**IgG2 (IGHG2) in Mus musculus**

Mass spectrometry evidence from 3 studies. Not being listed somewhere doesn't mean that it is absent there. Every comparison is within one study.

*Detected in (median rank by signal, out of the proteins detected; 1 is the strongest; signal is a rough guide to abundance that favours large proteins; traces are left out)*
- lung: no. 6500 of 9700 (1 study)

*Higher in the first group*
- liver-specific Uox knockout vs control, in kidney of mice with hepatocyte-specific Uox deletion and control mice: 12-fold (n=6)

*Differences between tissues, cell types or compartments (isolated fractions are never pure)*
- pDC vs cDC1, in Mus musculus: 3.4-fold lower (n=4)